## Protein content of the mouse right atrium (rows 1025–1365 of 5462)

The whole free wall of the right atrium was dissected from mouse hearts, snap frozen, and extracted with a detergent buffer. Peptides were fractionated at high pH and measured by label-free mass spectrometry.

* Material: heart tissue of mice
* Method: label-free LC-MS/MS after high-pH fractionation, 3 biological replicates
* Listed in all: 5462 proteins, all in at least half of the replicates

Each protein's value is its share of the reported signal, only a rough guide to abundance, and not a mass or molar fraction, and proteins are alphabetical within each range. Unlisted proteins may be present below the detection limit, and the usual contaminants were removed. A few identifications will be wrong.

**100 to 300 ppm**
* Abce1 ATP-binding cassette sub-family E member 1
* Abhd14b abhydrolase domain containing 14b
* Abracl ABRA C-terminal like
* Ahnak2 AHNAK nucleoprotein 2
* Ahsa1 Activator of 90 kDa heat shock protein ATPase homolog 1
* Aldh7a1 Alpha-aminoadipic semialdehyde dehydrogenase
* Aldh9a1 4-trimethylaminobutyraldehyde dehydrogenase
* Ankrd1 ankyrin repeat domain 1 (cardiac muscle)
* Apip Methylthioribulose-1-phosphate dehydratase
* Arpc1b Actin-related protein 2/3 complex subunit 1B
* Arpc4 Actin-related protein 2/3 complex subunit 4
* As3mt Arsenite methyltransferase
* Atp2b1 Plasma membrane calcium-transporting ATPase 1
* Bzw2 eIF5-mimic protein 1
* C9 Complement component C9
* Capg capping protein (actin filament), gelsolin-like
* Cavin4 Caveolae-associated protein 4
* Ccdc127 Coiled-coil domain-containing protein 127
* Cdv3 Protein CDV3
* Chchd2 Coiled-coil-helix-coiled-coil-helix domain-containing protein 2
* Cnpy2 Protein canopy homolog 2
* Coq5 2-methoxy-6-polyprenyl-1,4-benzoquinol methylase, mitochondrial
* Cox17 Cytochrome c oxidase copper chaperone
* Cse1l Exportin-2
* Dnajc8 DnaJ homolog subfamily C member 8
* Ecpas Proteasome adapter and scaffold protein ECM29
* Eea1 Early endosome antigen 1
* Eif2s1 Eukaryotic translation initiation factor 2 subunit 1
* Eif3b Eukaryotic translation initiation factor 3 subunit B
* Eif4a2 Eukaryotic initiation factor 4A-II
* Eif4b Eukaryotic translation initiation factor 4B
* Eml1 Echinoderm microtubule-associated protein-like 1
* Etf1 Eukaryotic peptide chain release factor subunit 1
* Ethe1 Persulfide dioxygenase ETHE1, mitochondrial
* Fahd2a Oxaloacetate tautomerase Fahd2a, mitochondrial
* Farsb Phenylalanine--tRNA ligase beta subunit
* Fetub Fetuin-B
* Fth1 Ferritin heavy chain
* G3bp1 Ras GTPase-activating protein-binding protein 1
* Gk Glycerol kinase
* Glul Glutamine synthetase
* Gng2 Guanine nucleotide-binding protein G(I)/G(S)/G(O) subunit gamma-2
* Gpx4 Phospholipid hydroperoxide glutathione peroxidase GPX4
* Hars1 Histidine--tRNA ligase, cytoplasmic
* Hdhd2 Haloacid dehalogenase-like hydrolase domain-containing protein 2
* Huwe1 HECT, UBA and WWE domain containing 1
* Iars1 Isoleucine--tRNA ligase, cytoplasmic
* Itga2b Integrin alpha-IIb
* Khdrbs1 KH domain-containing, RNA-binding, signal transduction-associated protein 1
* Khsrp Far upstream element-binding protein 2
* Lmod2 Leiomodin-2
* Lrg1 leucine-rich alpha-2-glycoprotein 1
* Matr3 Matrin-3
* Mecr Enoyl-[acyl-carrier-protein] reductase, mitochondrial
* Micos10 MICOS complex subunit Mic10
* Msrb3 methionine sulfoxide reductase B3
* Mtarc2 Mitochondrial amidoxime reducing component 2
* Myh14 Myosin-14
* Myh3 Myosin-3
* Naxd carbohydrate kinase domain containing
* Nedd4 E3 ubiquitin-protein ligase NEDD4
* Nherf1 Na(+)/H(+) exchange regulatory cofactor NHE-RF1
* Nit2 Omega-amidase NIT2
* Osbp Oxysterol-binding protein 1
* Pacs1 Phosphofurin acidic cluster sorting protein 1
* Pafah1b2 Platelet-activating factor acetylhydrolase IB subunit alpha2
* Pak2 Serine/threonine-protein kinase PAK 2
* Pdxk Pyridoxal kinase
* Plaa Phospholipase A-2-activating protein
* Plek Pleckstrin
* Por NADPH--cytochrome P450 reductase
* Prx periaxin
* Psmb2 Proteasome subunit beta type-2
* Psmb4 Proteasome subunit beta type-4
* Psmb5 Proteasome subunit beta type-5
* Psmb6 Proteasome subunit beta type-6
* Psmd5 26S proteasome non-ATPase regulatory subunit 5
* Psmd6 26S proteasome non-ATPase regulatory subunit 6
* Ranbp2 E3 SUMO-protein ligase RanBP2
* Rpl11 Large ribosomal subunit protein uL5
* Rpl18a Large ribosomal subunit protein eL20
* Rpl21 Large ribosomal subunit protein eL21
* Rpl35a Large ribosomal subunit protein eL33
* Rpn2 Dolichyl-diphosphooligosaccharide--protein glycosyltransferase subunit 2
* Rps21 Small ribosomal subunit protein eS21
* Sar1a SAR1 gene homolog A (S. cerevisiae)
* Sars seryl-aminoacyl-tRNA synthetase
* Septin11 Septin-11
* Serpinb1a Leukocyte elastase inhibitor A
* Slc9a3r2 solute carrier family 9 (sodium/hydrogen exchanger), member 3 regulator 2
* Snx2 Sorting nexin-2
* Sorbs1 sorbin and SH3 domain containing 1
* Sqor Sulfide:quinone oxidoreductase, mitochondrial
* Stom Stomatin
* Tars1 Threonine--tRNA ligase 1, cytoplasmic
* Timm50 Mitochondrial import inner membrane translocase subunit TIM50
* Trim55 Tripartite motif-containing 55
* Upf1 Regulator of nonsense transcripts 1
* Vars1 Valine--tRNA ligase
* Vps13c Intermembrane lipid transfer protein VPS13C
* Vps26a Vacuolar protein sorting-associated protein 26A
* Vtn Vitronectin
* Xpnpep1 X-prolyl aminopeptidase (aminopeptidase P) 1, soluble
* Ybx3 Y-box-binding protein 3

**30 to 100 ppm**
* Acox1 Peroxisomal acyl-coenzyme A oxidase 1
* Acp6 Lysophosphatidic acid phosphatase type 6
* Acsf3 Malonate--CoA ligase ACSF3, mitochondrial
* Acyp2 Acylphosphatase-2
* Ak4 Adenylate kinase 4, mitochondrial
* Akap12 A-kinase anchor protein 12
* Alad Delta-aminolevulinic acid dehydratase
* Ampd3 AMP deaminase 3
* Ank2 Ankyrin-2
* Ank3 Ankyrin-3
* Aoc3 Amine oxidase [copper-containing] 3
* Ap2a1 AP-2 complex subunit alpha-1
* Ap2b1 AP-2 complex subunit beta
* Apmap Adipocyte plasma membrane-associated protein
* Apoc3 apolipoprotein C-III
* Arhgdib Rho GDP-dissociation inhibitor 2
* Arpc3 Actin-related protein 2/3 complex subunit 3
* Asrgl1 Isoaspartyl peptidase/L-asparaginase
* Atl2 Atlastin-2
* Atp2a3 Sarcoplasmic/endoplasmic reticulum calcium ATPase 3
* Atp2b4 Plasma membrane calcium-transporting ATPase 4
* Atp9a ATPase, class II, type 9A
* B2m Beta-2-microglobulin
* Bckdhb 2-oxoisovalerate dehydrogenase subunit beta, mitochondrial
* Bphl Serine hydrolase BPHL
* Btf3l4 Transcription factor BTF3 homolog 4
* C7 Complement component C7
* Cacna2d2 Voltage-dependent calcium channel subunit alpha-2/delta-2
* Cavin3 Caveolae-associated protein 3
* Cdc37 Hsp90 co-chaperone Cdc37
* Chchd6 MICOS complex subunit Mic25
* Chmp4b Charged multivesicular body protein 4b
* Chordc1 Cysteine and histidine-rich domain-containing protein 1
* Clasp1 CLIP associating protein 1
* Clint1 clathrin interactor 1
* Cmpk1 cytidine monophosphate (UMP-CMP) kinase 1
* Cnbp CCHC-type zinc finger nucleic acid binding protein
* Cops3 COP9 signalosome complex subunit 3
* Cops6 COP9 signalosome complex subunit 6
* Coq3 Ubiquinone biosynthesis O-methyltransferase, mitochondrial
* Coq7 NADPH-dependent 3-demethoxyubiquinone 3-hydroxylase, mitochondrial
* Corin Atrial natriuretic peptide-converting enzyme
* Coro1b Coronin-1B
* Cpn2 Carboxypeptidase N subunit 2
* Cpox Oxygen-dependent coproporphyrinogen-III oxidase, mitochondrial
* Crmp1 collapsin response mediator protein 1
* Csde1 Cold shock domain-containing protein E1
* Csnk2a1 Casein kinase II subunit alpha
* Cst3 Cystatin-C
* Cstb Cystatin-B
* Ctbp1 C-terminal-binding protein 1
* Ctnnd1 Catenin delta-1
* Cul1 Cullin-1
* Cygb Cytoglobin
* Dhdh Trans-1,2-dihydrobenzene-1,2-diol dehydrogenase
* Dhrs7 Dehydrogenase/reductase SDR family member 7
* Dhrs7c Dehydrogenase/reductase SDR family member 7C
* Dkk3 Dickkopf-related protein 3
* Dnajb4 DnaJ homolog subfamily B member 4
* Dnajc11 DnaJ homolog subfamily C member 11
* Dpp3 Dipeptidyl peptidase 3
* Dtna dystrobrevin alpha
* Dync1i2 Cytoplasmic dynein 1 intermediate chain 2
* Efemp1 EGF-containing fibulin-like extracellular matrix protein 1
* Eif1 Eukaryotic translation initiation factor 1
* Eif2s2 Eukaryotic translation initiation factor 2 subunit 2
* Eif3g Eukaryotic translation initiation factor 3 subunit G
* Eif3i Eukaryotic translation initiation factor 3 subunit I
* Eif4g2 eukaryotic translation initiation factor 4, gamma 2
* Eif4h Eukaryotic translation initiation factor 4H
* Eif5 Eukaryotic translation initiation factor 5
* Endog Endonuclease G, mitochondrial
* Eno2 Gamma-enolase
* Esyt1 Extended synaptotagmin-1
* Flot1 Flotillin-1
* Flot2 Flotillin-2
* Fmo2 Dimethylaniline monooxygenase [N-oxide-forming] 2
* Fscn1 Fascin
* Gclm Glutamate--cysteine ligase regulatory subunit
* Gimap4 GTPase IMAP family member 4
* Glrx Glutaredoxin-1
* Gls Glutaminase kidney isoform, mitochondrial
* Gmps GMP synthase [glutamine-hydrolyzing]
* Gnas Guanine nucleotide-binding protein G(s) subunit alpha isoforms XLas
* Golga3 golgi autoantigen, golgin subfamily a, 3
* Gpd1l Glycerol-3-phosphate dehydrogenase 1-like protein
* Grb2 Growth factor receptor-bound protein 2
* Gstt1 Glutathione S-transferase theta-1
* Gstz1 Maleylacetoacetate isomerase
* Gys1 Glycogen [starch] synthase, muscle
* Hccs Holocytochrome c-type synthase
* Hdgf Hepatoma-derived growth factor
* Hectd1 HECT domain containing 1
* Hnrnpa0 Heterogeneous nuclear ribonucleoprotein A0
* Hnrnpf Heterogeneous nuclear ribonucleoprotein F
* Hopx Homeodomain-only protein
* Hspa12b Heat shock 70 kDa protein 12B
* Hspa1a/Hspa1b Heat shock 70 kDa protein 1A
* Ide insulin degrading enzyme
* Igf2r Cation-independent mannose-6-phosphate receptor
* Ighg2c immunoglobulin heavy constant gamma 2C
* Isca2 Iron-sulfur cluster assembly 2 homolog, mitochondrial
* Isg15 Ubiquitin-like protein ISG15
* Isoc2a Isochorismatase domain-containing protein 2A
* Itga6 Integrin alpha-6
* Itih3 Inter-alpha-trypsin inhibitor heavy chain H3
* Kank2 KN motif and ankyrin repeat domain-containing protein 2
* Klhl41 Kelch-like protein 41
* Kpna3 Importin subunit alpha-4
* Kyat1 Kynurenine--oxoglutarate transaminase 1
* Kyat3 Kynurenine--oxoglutarate transaminase 3
* L2hgdh L-2-hydroxyglutarate dehydrogenase, mitochondrial
* Lars1 Leucine--tRNA ligase, cytoplasmic
* Lasp1 LIM and SH3 domain protein 1
* Lcp1 Plastin-2
* Lifr Leukemia inhibitory factor receptor
* Lmnb2 lamin B2
* Lpp Lipoma-preferred partner homolog
* Lrba LPS-responsive beige-like anchor
* Lrrc59 Leucine-rich repeat-containing protein 59
* Lrrn4 Leucine-rich repeat neuronal protein 4
* Lzic Protein LZIC
* Mars1 Methionine--tRNA ligase, cytoplasmic
* Mat2a S-adenosylmethionine synthase isoform type-2
* Mbp Myelin basic protein
* Mcee Methylmalonyl-CoA epimerase, mitochondrial
* Metap2 Methionine aminopeptidase 2
* Mgll Monoglyceride lipase
* Mlip Muscular LMNA-interacting protein
* Mlycd Malonyl-CoA decarboxylase, mitochondrial
* Mrpl12 Large ribosomal subunit protein bL12m
* Mt1 Metallothionein-1
* Myo18a myosin XVIIIA
* Napa Alpha-soluble NSF attachment protein
* Ncam1 neural cell adhesion molecule 1
* Ndufv3 NADH dehydrogenase (ubiquinone) flavoprotein 3
* Nefl Neurofilament light polypeptide
* Nhlrc2 NHL repeat-containing protein 2
* Nol3 Nucleolar protein 3
* Nqo2 Ribosyldihydronicotinamide dehydrogenase [quinone]
* Nrap Nebulin-related-anchoring protein
* Nudt2 Bis(5'-nucleosyl)-tetraphosphatase [asymmetrical]
* Numa1 Nuclear mitotic apparatus protein 1
* Obsl1 obscurin-like 1
* Ogn Mimecan
* Oxnad1 Oxidoreductase NAD-binding domain-containing protein 1
* Pacsin3 Protein kinase C and casein kinase II substrate protein 3
* Palmd palmdelphin
* Pcbp2 Poly(rC)-binding protein 2
* Pdcd5 Programmed cell death protein 5
* Pdlim4 PDZ and LIM domain protein 4
* Perm1 PGC-1 and ERR-induced regulator in muscle protein 1
* Pfas Phosphoribosylformylglycinamidine synthase
* Pgm3 Phosphoacetylglucosamine mutase
* Phospho1 Phosphoethanolamine/phosphocholine phosphatase
* Pnpo Pyridoxine-5'-phosphate oxidase
* Pnpt1 Polyribonucleotide nucleotidyltransferase 1, mitochondrial
* Podxl Podocalyxin
* Postn Periostin
* Ppp1cb Serine/threonine-protein phosphatase PP1-beta catalytic subunit
* Ppp1r7 Protein phosphatase 1 regulatory subunit 7
* Prkcsh Glucosidase 2 subunit beta
* Prpf19 Pre-mRNA-processing factor 19
* Prps1 Ribose-phosphate pyrophosphokinase 1
* Psmb3 Proteasome subunit beta type-3
* Psmb7 Proteasome subunit beta type-7
* Ptbp1 Polypyrimidine tract-binding protein 1
* Ptgfrn Prostaglandin F2 receptor negative regulator
* Ptpa Serine/threonine-protein phosphatase 2A activator
* Rab5a Ras-related protein Rab-5A
* Rpl22 Large ribosomal subunit protein eL22
* Rpl31 Large ribosomal subunit protein eL31
* Rpl36 Large ribosomal subunit protein eL36
* Rpl3l Large ribosomal subunit protein uL3-like
* Rpl9 Large ribosomal subunit protein uL6
* Rps23 Small ribosomal subunit protein uS12
* Rps6ka3 Ribosomal protein S6 kinase alpha-3
* Rtn2 Reticulon-2
* S100a13 Protein S100-A13
* S100a9 Protein S100-A9
* Sccpdh Saccharopine dehydrogenase-like oxidoreductase
* Sds L-serine dehydratase/L-threonine deaminase
* Sec23ip Sec23 interacting protein
* Sec24c Sec24 related gene family, member C (S. cerevisiae)
* Septin9 Septin-9
* Serpinb6b serine (or cysteine) peptidase inhibitor, clade B, member 6b
* Serping1 Plasma protease C1 inhibitor
* Set Protein SET
* Sgcg Gamma-sarcoglycan
* Sh3bgr SH3 domain-binding glutamic acid-rich protein
* Sh3glb1 Endophilin-B1
* Skp1 S-phase kinase-associated protein 1
* Slc16a1 Monocarboxylate transporter 1
* Slirp SRA stem-loop-interacting RNA-binding protein, mitochondrial
* Slk STE20-like serine/threonine-protein kinase
* Snx5 Sorting nexin-5
* Sord Sorbitol dehydrogenase
* Spag9 C-Jun-amino-terminal kinase-interacting protein 4
* Srsf3 Serine/arginine-rich splicing factor 3
* Stk39 STE20/SPS1-related proline-alanine-rich protein kinase
* Sugt1 Protein SGT1 homolog
* Svil Supervillin
* Synpo2 synaptopodin 2
* Tagln Transgelin
* Tardbp TAR DNA-binding protein 43
* Tbc1d4 TBC1 domain family, member 4
* Tbca Tubulin-specific chaperone A
* Tcap Telethonin
* Tfdp1 Transcription factor Dp-1
* Tfrc Transferrin receptor protein 1
* Tgfbi Transforming growth factor-beta-induced protein ig-h3
* Tha1 threonine aldolase 1
* Timm13 Mitochondrial import inner membrane translocase subunit Tim13
* Tjp1 Tight junction protein 1
* Tmed7 transmembrane emp24 protein transport domain containing 7
* Tmpo Lamina-associated polypeptide 2, isoforms alpha/zeta
* Tor1aip1 Torsin-1A-interacting protein 1
* Tpd52l2 Tumor protein D54
* Tppp Tubulin polymerization-promoting protein
* Trim28 Transcription intermediary factor 1-beta
* Trip11 thyroid hormone receptor interactor 11
* Tst Thiosulfate sulfurtransferase
* Ttc38 Tetratricopeptide repeat protein 38
* Twf2 Twinfilin-2
* Txn2 Thioredoxin, mitochondrial
* Txndc17 Thioredoxin domain-containing protein 17
* Txndc5 Thioredoxin domain-containing protein 5
* Ube2d3 Ubiquitin-conjugating enzyme E2 D3
* Ube2m NEDD8-conjugating enzyme Ubc12
* Ubr4 E3 ubiquitin-protein ligase UBR4
* Uchl1 Ubiquitin carboxyl-terminal hydrolase isozyme L1
* Uchl3/Uchl4 Ubiquitin carboxyl-terminal hydrolase isozyme L3
* Ugdh UDP-glucose 6-dehydrogenase
* Vps29 Vacuolar protein sorting-associated protein 29
* Vta1 Vacuolar protein sorting-associated protein VTA1 homolog
* Vwf Von Willebrand factor homolog
* Ybx1 Y-box-binding protein 1